## Ten1 – TEN1 subunit of CST complex in Rattus norvegicus

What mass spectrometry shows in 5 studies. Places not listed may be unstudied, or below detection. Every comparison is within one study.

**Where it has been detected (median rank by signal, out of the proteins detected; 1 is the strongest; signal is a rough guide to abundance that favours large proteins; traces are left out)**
- lung	rank 3200 of 7600 (2 studies, 1500 to 4800)
- testis	rank 2700 of 5600 (1 study)
- kidney	rank 3500 of 5100 (1 study)
- NR8383 cells	rank 4000 of 6000 (1 study)
- INS-1E cells	rank 5600 of 10000 (1 study)

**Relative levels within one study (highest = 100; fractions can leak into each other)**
- lung 100, testis 43, kidney 27

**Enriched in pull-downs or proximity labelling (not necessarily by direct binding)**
- anti-AKAP2 immunoprecipitations from primary rat cardiac fibroblasts; AKAP2 immunoprecipitation vs control IgG: quantified only in AKAP2 IP (n=3)

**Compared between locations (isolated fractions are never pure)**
- Rattus norvegicus; lung vs kidney: 3.5x higher (n=4)
- Rattus norvegicus; testis vs kidney: 1.6x higher (n=4)